Leishmania donovani LDBPK_322820 (VASt domain-containing protein) [E9BP33]

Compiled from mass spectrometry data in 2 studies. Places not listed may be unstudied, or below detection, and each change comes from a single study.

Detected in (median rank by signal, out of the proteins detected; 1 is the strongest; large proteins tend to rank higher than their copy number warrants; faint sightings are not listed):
cultured cells	#2900 of 5800 (2 studies, 2500 to 3400)

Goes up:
48 h putrescine starvation vs putrescine-supplemented 0 h, in Leishmania donovani ornithine decarboxylase deletion (del-odc) promastigotes: 1.4-fold (n=3)
24 h spermidine starvation vs spermidine-supplemented 0 h, in Leishmania donovani spermidine synthase deletion (del-spdsyn) promastigotes: 1.7-fold (n=3)
48 h spermidine starvation vs spermidine-supplemented 0 h, in Leishmania donovani spermidine synthase deletion (del-spdsyn) promastigotes: 1.4-fold (n=3)